## Mcrs1 (Microspherule protein 1), Mus musculus

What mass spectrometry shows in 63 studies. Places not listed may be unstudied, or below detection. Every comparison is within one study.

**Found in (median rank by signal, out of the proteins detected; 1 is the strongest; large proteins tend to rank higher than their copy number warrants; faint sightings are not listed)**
• posterior presomitic mesoderm — rank 2100 of 7400 (1 study)
• primary myoblasts — rank 1900 of 6000 (1 study)
• anterior presomitic mesoderm — rank 2400 of 7500 (1 study)
• somites — rank 2700 of 7500 (1 study)
• E0771 cells — rank 2700 of 6000 (1 study)
• brain endothelial cells — rank 2800 of 5500 (1 study)
• naive CD4+ T cells — rank 2400 of 3800 (1 study)
• testis — rank 3500 of 7200 (1 study)
• hematopoietic progenitor cells — rank 3400 of 6600 (1 study)
• ML-1 cells — rank 3600 of 7000 (1 study)
• microglia — rank 3800 of 7200 (2 studies, 3600 to 4100)
• embryonic stem cells — rank 3300 of 5200 (11 studies, middle half 3100 to 3700)
• mini-oocytes — rank 3700 of 6000 (1 study)
• B16-F10 cells — rank 4100 of 7400 (1 study)
• CD4+ T cells — rank 4000 of 7100 (3 studies, 3100 to 4700)
• bone marrow inflammatory monocytes — rank 3900 of 6700 (1 study)
• spermatocytes — rank 4100 of 7000 (1 study)
• spinal cord macrophages — rank 4400 of 8400 (1 study)
• spermatogonia — rank 4200 of 7300 (1 study)
• hippocampal neurons — rank 4400 of 8000 (1 study)
• T cells — rank 3900 of 6100 (1 study)
• B cells — rank 4200 of 6800 (2 studies, 4100 to 4200)
• bone marrow — rank 4000 of 6200 (1 study)
• IMG microglial cells — rank 4500 of 7800 (2 studies, 3900 to 5000)
• hepatoma cells — rank 4800 of 8600 (1 study)
• CD8+ T cells — rank 4400 of 7100 (5 studies, 3600 to 5200)
• CGR8 cells — rank 4000 of 6000 (1 study)
• round spermatids — rank 4400 of 7000 (1 study)
• blood progenitor cells — rank 4800 of 8300 (1 study)
• bone marrow-derived macrophages — rank 4200 of 6100 (1 study)
• embryonic fibroblasts — rank 4900 of 8300 (2 studies, 4200 to 5600)
• Th2 cells — rank 4800 of 7200 (1 study)
• lymph node T cells — rank 4700 of 7000 (1 study)
• glomeruli — rank 5700 of 9700 (1 study)
• cortical neurons — rank 5400 of 8600 (1 study)
• liver — rank 5900 of 9600 (2 studies, 5300 to 6400)
• colon epithelial cells — rank 5400 of 7700 (1 study)
• kidney — rank 6400 of 11000 (1 study)
• brain — rank 7200 of 11000 (1 study)

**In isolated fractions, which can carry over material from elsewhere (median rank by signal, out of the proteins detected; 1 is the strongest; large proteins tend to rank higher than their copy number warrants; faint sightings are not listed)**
• embryonic stem cells, chromatin — rank 1100 of 7900 (1 study)
• embryonic stem cells, nucleus — rank 1800 of 6700 (1 study)
• C2C12 cells, nucleus — rank 1700 of 5800 (1 study)

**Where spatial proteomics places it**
• nuclear chromatin — E14TG2a cells
• chromatin — E14TG2a cells

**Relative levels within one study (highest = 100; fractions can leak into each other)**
• fractions of neural stem cells: nucleus 100, whole 30, cytosol 27

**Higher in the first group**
• CYLD-deficient vs wild-type, day 4 of reprogramming — mouse embryonic fibroblasts and early iPSC colonies during reprogramming with Yamanaka factors — 2× (n=3)
• 4F mini-oocytes (day 21) vs in vivo fully grown oocytes — oocyte-like cells (mini-oocytes) induced in culture from mouse embryonic stem cells vs fully grown oocytes collected from ovaries of mice — 3.5× (n=3)
• 8F mini-oocytes (day 21) vs in vivo fully grown oocytes — oocyte-like cells (mini-oocytes) induced in culture from mouse embryonic stem cells vs fully grown oocytes collected from ovaries of mice — 2.2× (n=3)

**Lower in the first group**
• LPS and IL-4 (24 h) vs naive — CD19+ B cells sorted from lymph nodes of adult C57BL/6 mice — 1.8× (n=3)
• anti-CD40 (40 h) vs naive — B cells purified from lymph nodes of adult C57BL/6 mice — 1.9× (n=3)
• anti-IgM (40 h) vs naive — B cells purified from lymph nodes of adult C57BL/6 mice — 2.4× (n=3)
• anti-IgM + anti-CD40 (40 h) vs naive — B cells purified from lymph nodes of adult C57BL/6 mice — 2.8× (n=3)
• anti-IgM + anti-CD40 + IL-4 (40 h) vs naive — B cells purified from lymph nodes of adult C57BL/6 mice — 1.9× (n=3)
• anti-IgM + IL-4 (40 h) vs naive — B cells purified from lymph nodes of adult C57BL/6 mice — 1.6× (n=3)
• Compound 27 Elovl1 inhibitor (7 days) vs vehicle — membrane fraction of bone marrow cells from INR leukemic mice co-cultured with bone marrow endothelial cells — 1.9× (n=3)
• CYLD-deficient vs wild-type, day 3 of reprogramming — mouse embryonic fibroblasts and early iPSC colonies during reprogramming with Yamanaka factors — 1.8× (n=3)
• IL-4 vs untreated — cultured primary mouse mast cells — quantified only in untreated (n=4)
• IgE and IL-4 vs untreated — cultured primary mouse mast cells — quantified only in untreated (n=4)
• IgE, IL-4 and IL-33 vs untreated — cultured primary mouse mast cells — quantified only in untreated (n=4)

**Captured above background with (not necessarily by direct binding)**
• FLAG-C18ORF25 pull-down vs FLAG-GFP alone, basal state — anti-FLAG pull-downs from mouse C2C12 myotubes expressing FLAG-C18ORF25 vs anti-FLAG pull-downs from mouse C2C12 myotubes expressing FLAG-GFP — 3.5× (n=4)
• anti-PER2 immunoprecipitation vs IgG control, wild-type extract — immunoprecipitates from liver nuclear extracts of mice — quantified only in PER2 IP wild-type (n=2)
• anti-PER2 immunoprecipitation from wild-type vs Per1/2 knockout extract — immunoprecipitates from liver nuclear extracts of mice — 3.1× (n=2)

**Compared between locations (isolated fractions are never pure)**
• nucleus vs whole cell input — mouse neural stem cells — 3.1× higher (n=4)
• nucleus vs cytosol — mouse neural stem cells — 3.6× higher (n=4)